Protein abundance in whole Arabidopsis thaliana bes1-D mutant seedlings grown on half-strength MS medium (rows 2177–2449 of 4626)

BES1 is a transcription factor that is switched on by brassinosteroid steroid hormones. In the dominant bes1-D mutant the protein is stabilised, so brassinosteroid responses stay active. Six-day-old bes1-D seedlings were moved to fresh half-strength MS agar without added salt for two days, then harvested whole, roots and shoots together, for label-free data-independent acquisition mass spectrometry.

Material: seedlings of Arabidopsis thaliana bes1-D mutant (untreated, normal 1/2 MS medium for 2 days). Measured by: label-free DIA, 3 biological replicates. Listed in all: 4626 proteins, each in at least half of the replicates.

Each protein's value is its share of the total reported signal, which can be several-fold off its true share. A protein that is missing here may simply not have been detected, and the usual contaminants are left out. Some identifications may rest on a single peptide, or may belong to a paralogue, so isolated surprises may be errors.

2177. At5g08100 Isoaspartyl peptidase/L-asparaginase 1	18 ppm
2178. At5g22480 Zinc finger ZPR1-type domain-containing protein	18 ppm
2179. PRF3 Profilin-3	18 ppm
2180. HTD1 Protein HEAT STRESS TOLERANT DWD 1	18 ppm
2181. SG1 protein SLOW GREEN 1, chloroplastic	18 ppm
2182. At2g25430 Putative clathrin assembly protein At2g25430	18 ppm
2183. LOX1 Linoleate 9S-lipoxygenase 1	18 ppm
2184. ycf2-A Protein Ycf2	18 ppm
2185. TOM2AH2 Tetraspanin-18	18 ppm
2186. RPN7 26S proteasome non-ATPase regulatory subunit 6 homolog	18 ppm
2187. FYPP1 Phytochrome-associated serine/threonine-protein phosphatase 1	18 ppm
2188. CYP76C1 Cytochrome P450 76C1	18 ppm
2189. At5g52420 DUF7733 domain-containing protein	18 ppm
2190. PVA11 Vesicle-associated protein 1-1	18 ppm
2191. CUL1 Cullin-1	17 ppm
2192. ISPD 2-C-methyl-D-erythritol 4-phosphate cytidylyltransferase, chloroplastic	17 ppm
2193. ABCB4 ABC transporter B family member 4	17 ppm
2194. At4g18030 Probable methyltransferase PMT14	17 ppm
2195. CPN60B4 Chaperonin 60 subunit beta 4, chloroplastic	17 ppm
2196. FAD-OXR Berberine bridge enzyme-like 22	17 ppm
2197. MRL1 Pentatricopeptide repeat-containing protein MRL1, chloroplastic	17 ppm
2198. At5g66590 (thale cress) hypothetical protein	17 ppm
2199. NUP155 Nuclear pore complex protein NUP155	17 ppm
2200. At5g27990 Pre-rRNA-processing protein TSR2	17 ppm
2201. CAND1 Cullin-associated NEDD8-dissociated protein 1	17 ppm
2202. At5g11330 FAD-binding domain-containing protein	17 ppm
2203. NAPRT2 Nicotinate phosphoribosyltransferase 2	17 ppm
2204. ECH2 Enoyl-CoA hydratase 2, peroxisomal	17 ppm
2205. At4g01883 Coenzyme Q-binding protein COQ10 START domain-containing protein	17 ppm
2206. G6PD3 Glucose-6-phosphate 1-dehydrogenase 3, chloroplastic	17 ppm
2207. At4g09750 NAD(P)-binding Rossmann-fold superfamily protein	17 ppm
2208. JMJ30 Lysine-specific demethylase JMJ30	17 ppm
2209. FTSH12 ATP-dependent zinc metalloprotease FTSH 12, chloroplastic	17 ppm
2210. DRP1E Phragmoplastin DRP1E	17 ppm
2211. At3g05230 Signal peptidase complex subunit 3A	17 ppm
2212. At5g57460 AT5G57460 protein	17 ppm
2213. LAP2 Leucine aminopeptidase 2, chloroplastic	17 ppm
2214. CHUP1 Protein CHUP1, chloroplastic	17 ppm
2215. PER47 Peroxidase 47	17 ppm
2216. CYP51G1 Sterol 14-demethylase	17 ppm
2217. CDA1 Cytidine deaminase 1	17 ppm
2218. ALDH3H1 Aldehyde dehydrogenase family 3 member H1	17 ppm
2219. RHIP1 RGS1-HXK1-interacting protein 1	17 ppm
2220. At5g45950 GDSL esterase/lipase At5g45950	17 ppm
2221. At1g12800 Uncharacterized protein At1g12800	17 ppm
2222. PAT1 Anthranilate phosphoribosyltransferase, chloroplastic	17 ppm
2223. At2g39795 Uncharacterized protein At2g39795, mitochondrial	17 ppm
2224. AT4G20760.1	17 ppm
2225. LPCAT1 Lysophospholipid acyltransferase 1	17 ppm
2226. At1g27530 Ubiquitin-fold modifier-conjugating enzyme 1	17 ppm
2227. RGP2 UDP-arabinopyranose mutase 2	17 ppm
2228. SAMC1 S-adenosylmethionine carrier 1, chloroplastic/mitochondrial	17 ppm
2229. At1g02360 Glycoside hydrolase family 19 catalytic domain-containing protein	17 ppm
2230. ADH1 Alcohol dehydrogenase class-P	17 ppm
2231. IMPDH Inosine-5'-monophosphate dehydrogenase 1	17 ppm
2232. ndhI NAD(P)H-quinone oxidoreductase subunit I, chloroplastic	17 ppm
2233. At3g16850 Pectin lyase-like superfamily protein	17 ppm
2234. NPF8.3 Protein NRT1/ PTR FAMILY 8.3	17 ppm
2235. P4H5 Prolyl 4-hydroxylase 5	17 ppm
2236. BBD2 Bifunctional nuclease 2	17 ppm
2237. At3g43540 Initiation factor 4F subunit (DUF1350)	17 ppm
2238. At3g59040 Pentatricopeptide repeat-containing protein At3g59040	17 ppm
2239. AIR12 Auxin-induced in root cultures protein 12	17 ppm
2240. BGAL6 Beta-galactosidase 6	17 ppm
2241. At4g29270 Acid phosphatase	17 ppm
2242. RLK902 Probable inactive receptor kinase RLK902	17 ppm
2243. At3g58660 (thale cress) hypothetical protein	17 ppm
2244. At4g26860 Pyridoxal phosphate homeostasis protein	17 ppm
2245. OEP64 Outer envelope protein 64, chloroplastic	17 ppm
2246. PTAC2 Pentatricopeptide repeat-containing protein At1g74850, chloroplastic	16 ppm
2247. At5g24460 Uncharacterized protein	16 ppm
2248. KOR Endoglucanase 25	16 ppm
2249. CYOP Probable cytosolic oligopeptidase A	16 ppm
2250. At4g13360 3-hydroxyisobutyryl-CoA hydrolase-like protein 3, mitochondrial	16 ppm
2251. AT4G10060.1	16 ppm
2252. NRPB5A DNA-directed RNA polymerases II and IV subunit 5A	16 ppm
2253. TGG4 Myrosinase 4	16 ppm
2254. At4g29490 Xaa-Pro dipeptidase	16 ppm
2255. FPS1 Farnesyl pyrophosphate synthase 1, mitochondrial	16 ppm
2256. NBP35 Cytosolic Fe-S cluster assembly factor NBP35	16 ppm
2257. MSI4 WD-40 repeat-containing protein MSI4	16 ppm
2258. RPS2C Small ribosomal subunit protein uS5x	16 ppm
2259. At4g29120 Probable 3-hydroxyisobutyrate dehydrogenase-like 1, mitochondrial	16 ppm
2260. PRS3 Ribose-phosphate pyrophosphokinase 3, chloroplastic	16 ppm
2261. CS26 S-sulfo-L-cysteine synthase (O-acetyl-L-serine-dependent), chloroplastic	16 ppm
2262. PRMT10 Protein arginine N-methyltransferase PRMT10	16 ppm
2263. XK1 D-ribulose kinase	16 ppm
2264. At3g18430 Calcineurin b subunit (Protein phosphatase 2b regulatory subunit)-like protein	16 ppm
2265. APG3 Peptide chain release factor APG3, chloroplastic	16 ppm
2266. At1g55265 Uncharacterized protein	16 ppm
2267. CKA1 Casein kinase II subunit alpha-1	16 ppm
2268. SNAT2 GCN5-related N-acetyltransferase 1, chloroplastic	16 ppm
2269. PAP29 Probable inactive purple acid phosphatase 29	16 ppm
2270. At5g02740 Uncharacterized protein At5g02740	16 ppm
2271. ERD7 Protein EARLY-RESPONSIVE TO DEHYDRATION 7, chloroplastic	16 ppm
2272. AT4G16450.1	16 ppm
2273. AT1G51805.1	16 ppm
2274. NHD1 Sodium/proton antiporter 1	16 ppm
2275. At1g19130 RmlC-like jelly roll fold protein	16 ppm
2276. MSRA3 Peptide methionine sulfoxide reductase A3	16 ppm
2277. UKL2 Uridine/cytidine kinase UKL1, chloroplastic	16 ppm
2278. At3g14220 GDSL esterase/lipase At3g14220	16 ppm
2279. RPL28C Large ribosomal subunit protein eL28y	16 ppm
2280. At1g27030 2-oxoadipate dioxygenase/decarboxylase	16 ppm
2281. AGO1 Protein argonaute 1	16 ppm
2282. At5g17000 2-alkenal reductase [NAD(P)(+)]	16 ppm
2283. At4g33360 Uncharacterized protein At4g33360	16 ppm
2284. At3g63260 non-specific serine/threonine protein kinase	16 ppm
2285. At5g64270 Nuclear protein-like	16 ppm
2286. ycf4 Photosystem I assembly protein Ycf4	16 ppm
2287. PUX10 Plant UBX domain-containing protein 10	16 ppm
2288. At1g77122 At1g77122	16 ppm
2289. NUA Nuclear-pore anchor	16 ppm
2290. At1g12010 1-aminocyclopropane-1-carboxylate oxidase 3	16 ppm
2291. SCPL48 Serine carboxypeptidase-like 48	16 ppm
2292. TIP2-2 Probable aquaporin TIP2-2	16 ppm
2293. UBA2 Ubiquitin-activating enzyme E1 2	16 ppm
2294. ISE2 DExH-box ATP-dependent RNA helicase DExH15 chloroplastic	16 ppm
2295. At1g74640 Alpha/beta-Hydrolases superfamily protein	16 ppm
2296. MIND1 Septum site-determining protein minD homolog, chloroplastic	16 ppm
2297. ndhN NAD(P)H-quinone oxidoreductase subunit N, chloroplastic	16 ppm
2298. MKK2 Mitogen-activated protein kinase kinase 2	16 ppm
2299. WPP2 WPP domain-containing protein 2	16 ppm
2300. TIC214 Protein TIC 214	16 ppm
2301. BGLU26 Beta-glucosidase 26, peroxisomal	16 ppm
2302. At4g27640 AT4G27640 protein	16 ppm
2303. CLPP3 ATP-dependent Clp protease proteolytic subunit 3, chloroplastic	16 ppm
2304. ALY2 THO complex subunit 4B	16 ppm
2305. PYL2 Abscisic acid receptor PYL2	16 ppm
2306. AAE15 Long-chain-fatty-acid--[acyl-carrier-protein] ligase AEE15, chloroplastic	16 ppm
2307. ABCF3 ABC transporter F family member 3	16 ppm
2308. CESA1 Cellulose synthase A catalytic subunit 1 [UDP-forming]	16 ppm
2309. LON1 Lon protease homolog 1, mitochondrial	16 ppm
2310. At5g47030 ATP synthase subunit delta', mitochondrial	15 ppm
2311. AT1G19740.1	15 ppm
2312. At4g24330 At4g24330	15 ppm
2313. At2g07360 Uncharacterized protein At2g07360	15 ppm
2314. At4g14360 Probable methyltransferase PMT3	15 ppm
2315. At3g54040 PAR1 protein	15 ppm
2316. IPT9 tRNA dimethylallyltransferase 9	15 ppm
2317. At4g38370 Phosphoglycerate mutase family protein	15 ppm
2318. CYP22 Peptidyl-prolyl cis-trans isomerase CYP22	15 ppm
2319. AT5G35430.1	15 ppm
2320. NLP2 Deaminated glutathione amidase, chloroplastic/cytosolic	15 ppm
2321. PLSP1 Chloroplast processing peptidase	15 ppm
2322. At5g04710 aspartyl aminopeptidase	15 ppm
2323. NUDT1 Nudix hydrolase 1	15 ppm
2324. QPT Nicotinate-nucleotide pyrophosphorylase [carboxylating], chloroplastic	15 ppm
2325. UKL1 Uridine/cytidine kinase UKL1, chloroplastic	15 ppm
2326. ZFWD2 Zinc finger CCCH domain-containing protein 63	15 ppm
2327. PSD3 Phosphatidylserine decarboxylase proenzyme 3	15 ppm
2328. At5g20400 (thale cress) hypothetical protein	15 ppm
2329. At1g60990 Putative transferase At1g60990, chloroplastic	15 ppm
2330. At1g14710 (thale cress) hypothetical protein	15 ppm
2331. HEMA2 Glutamyl-tRNA reductase 2, chloroplastic	15 ppm
2332. At5g04885 Uncharacterized protein At5g04885	15 ppm
2333. At5g19240 Uncharacterized GPI-anchored protein At5g19240	15 ppm
2334. At4g35850 Pentatricopeptide repeat-containing protein At4g35850, mitochondrial	15 ppm
2335. ETFA Electron transfer flavoprotein subunit alpha, mitochondrial	15 ppm
2336. SNF4 Sucrose nonfermenting 4-like protein	15 ppm
2337. HINT1 Adenylylsulfatase HINT1	15 ppm
2338. At5g38890 At5g38890	15 ppm
2339. GLX2-4 Probable hydroxyacylglutathione hydrolase 2, chloroplastic	15 ppm
2340. AT5G26260.1	15 ppm
2341. At5g35170 Adenylate kinase 5, chloroplastic	15 ppm
2342. EP3 Endochitinase EP3	15 ppm
2343. SEC23B Protein transport protein SEC23 B	15 ppm
2344. VPS26A Vacuolar protein sorting-associated protein 26A	15 ppm
2345. VPS32.2 Vacuolar protein sorting-associated protein 32 homolog 2	15 ppm
2346. At4g12390 (thale cress) hypothetical protein	15 ppm
2347. MPC3 Mitochondrial pyruvate carrier 3	15 ppm
2348. LCAT1 Lecithin-cholesterol acyltransferase-like 1	15 ppm
2349. TPL Protein TOPLESS	15 ppm
2350. AIG2B Protein AIG2 B	15 ppm
2351. DEGP7 Protease Do-like 7	15 ppm
2352. TOL9 TOM1-like protein 9	15 ppm
2353. At4g01037 Protein WHAT'S THIS FACTOR 1 homolog, chloroplastic	15 ppm
2354. MSRB1 Peptide methionine sulfoxide reductase B1, chloroplastic	15 ppm
2355. OEP24A Outer envelope pore protein 24A, chloroplastic	15 ppm
2356. At5g66530 glucose-6-phosphate 1-epimerase	15 ppm
2357. PAIPP2 Protein PARALOG OF AIPP2	15 ppm
2358. LACS6 Long chain acyl-CoA synthetase 6, peroxisomal	15 ppm
2359. ECI3 Enoyl-CoA delta isomerase 3	15 ppm
2360. PES1 Phytyl ester synthase 1, chloroplastic	15 ppm
2361. At3g23450 Uncharacterized protein At3g23450	15 ppm
2362. At4g37210 Tetratricopeptide SHNi-TPR domain-containing protein	15 ppm
2363. At2g23820 5'-deoxynucleotidase	15 ppm
2364. AT3G54200.1	15 ppm
2365. At2g38770 Uncharacterized protein At2g38770	15 ppm
2366. CTPA1 Carboxyl-terminal-processing peptidase 1, chloroplastic	15 ppm
2367. GR1 Protein gamma response 1	15 ppm
2368. ALIS4 Putative ALA-interacting subunit 4	15 ppm
2369. At2g24280 Alpha/beta-Hydrolases superfamily protein	15 ppm
2370. At2g26730 Probable inactive receptor kinase At2g26730	15 ppm
2371. At3g45770 Enoyl-[acyl-carrier-protein] reductase, mitochondrial	15 ppm
2372. UBC27 Ubiquitin-conjugating enzyme E2 27	15 ppm
2373. At4g15390 HSR201 like protein	15 ppm
2374. IMDH2 3-isopropylmalate dehydrogenase 2, chloroplastic	15 ppm
2375. CIP1 COP1-interactive protein 1	15 ppm
2376. TIP41L TIP41-like protein	15 ppm
2377. DJ1B Protein DJ-1 homolog B	15 ppm
2378. CYP19-3 Peptidyl-prolyl cis-trans isomerase CYP19-3	15 ppm
2379. At1g17330 HD/PDEase domain-containing protein	15 ppm
2380. HIPL1 HIPL1 protein	15 ppm
2381. At5g59250 D-xylose-proton symporter-like 3, chloroplastic	14 ppm
2382. GLDH L-galactono-1,4-lactone dehydrogenase, mitochondrial	14 ppm
2383. GDPD5 Glycerophosphodiester phosphodiesterase GDPD5	14 ppm
2384. PRF4 Profilin-4	14 ppm
2385. BGAL8 Beta-galactosidase 8	14 ppm
2386. At2g22400 Uncharacterized protein At2g22400	14 ppm
2387. HIPP26 Heavy metal-associated isoprenylated plant protein 26	14 ppm
2388. KDSB 3-deoxy-manno-octulosonate cytidylyltransferase, mitochondrial	14 ppm
2389. At5g15880 At5g15880	14 ppm
2390. At5g08180 H/ACA ribonucleoprotein complex subunit 2-like protein	14 ppm
2391. GAE6 UDP-glucuronate 4-epimerase 6	14 ppm
2392. ndhU NAD(P)H-quinone oxidoreductase subunit U, chloroplastic	14 ppm
2393. RID2 18S rRNA (guanine-N(7))-methyltransferase RID2	14 ppm
2394. At1g54500 At1g54500/F20D21_31	14 ppm
2395. MDN1 Midasin	14 ppm
2396. At3g60040 F-box/LRR-repeat protein At3g60040	14 ppm
2397. DEK4 DEK domain-containing chromatin-associated protein 4	14 ppm
2398. RPL3B Large ribosomal subunit protein uL3m	14 ppm
2399. UGGT UDP-glucose:glycoprotein glucosyltransferase	14 ppm
2400. FTSHI4 Probable inactive ATP-dependent zinc metalloprotease FTSHI 4, chloroplastic	14 ppm
2401. AT5G08540.1	14 ppm
2402. AAO1 Indole-3-acetaldehyde oxidase	14 ppm
2403. At5g63680 Pyruvate kinase	14 ppm
2404. SWEET11 Bidirectional sugar transporter SWEET11	14 ppm
2405. At1g51160 Trafficking protein particle complex subunit	14 ppm
2406. EXL2 Protein EXORDIUM-like 2	14 ppm
2407. At3g08030 Uncharacterized protein At3g08030	14 ppm
2408. ABCB19 ABC transporter B family member 19	14 ppm
2409. MTK Methylthioribose kinase	14 ppm
2410. LIR1 Light-regulated protein 1, chloroplastic	14 ppm
2411. HOZ Non-canonical heme oxygenase HOZ, chloroplastic	14 ppm
2412. At4g36390 CDK5RAP1-like protein	14 ppm
2413. ABCB25 ABC transporter B family member 25, mitochondrial	14 ppm
2414. At4g28740 LOW PSII ACCUMULATION-like protein	14 ppm
2415. MDC12.19 Protein GET4	14 ppm
2416. At5g01260 Carbohydrate-binding-like fold	14 ppm
2417. TPR2 Topless-related protein 2	14 ppm
2418. At1g43690 Uncharacterized protein At1g43690	14 ppm
2419. UBP1B Oligouridylate-binding protein 1B	14 ppm
2420. CYTB5-E Cytochrome b5 isoform E	14 ppm
2421. At5g01750 Protein LURP-one-related 15	14 ppm
2422. TCP21 Transcription factor TCP21	14 ppm
2423. ChlADR2 NADPH-dependent aldehyde reductase 2, chloroplastic	14 ppm
2424. CGR3 Probable pectin methylesterase CGR3	14 ppm
2425. RH22 DEAD-box ATP-dependent RNA helicase 22	14 ppm
2426. CCR4-1 Carbon catabolite repressor protein 4 homolog 1	14 ppm
2427. IMP1B Mitochondrial ATP-independent inner membrane protease subunit 2	14 ppm
2428. GNAT5 GCN5-related N-acetyltransferase 5, chloroplastic	14 ppm
2429. AT5G47860.1	14 ppm
2430. UGT85A2 UDP-glycosyltransferase 85A2	14 ppm
2431. RFC3 Replication factor C subunit 3	14 ppm
2432. At4g38150 Pentatricopeptide repeat-containing protein At4g38150	14 ppm
2433. ABCI21 ABC transporter I family member 21	14 ppm
2434. At1g11360 UspA domain-containing protein	14 ppm
2435. GSTU24 Glutathione S-transferase U24	14 ppm
2436. At5g09390 OCRE domain-containing protein	14 ppm
2437. ABCG42 ABC transporter G family member 42	14 ppm
2438. JAL4 Jacalin-related lectin 4	14 ppm
2439. XTH24 Xyloglucan endotransglucosylase/hydrolase protein 24	14 ppm
2440. FKBP53 Peptidyl-prolyl cis-trans isomerase FKBP53	14 ppm
2441. KTI4 Kunitz trypsin inhibitor 4	14 ppm
2442. At1g53645 Uncharacterized protein At1g53645	14 ppm
2443. UBA2C UBP1-associated protein 2C	14 ppm
2444. FUC95A Alpha-L-fucosidase 2	14 ppm
2445. AT1G70200.1	14 ppm
2446. At4g36195 Prolyl carboxypeptidase like protein	14 ppm
2447. CRT3 Calreticulin-3	14 ppm
2448. RPS9M Small ribosomal subunit protein uS9m	14 ppm
2449. IBR3 Probable acyl-CoA dehydrogenase IBR3	14 ppm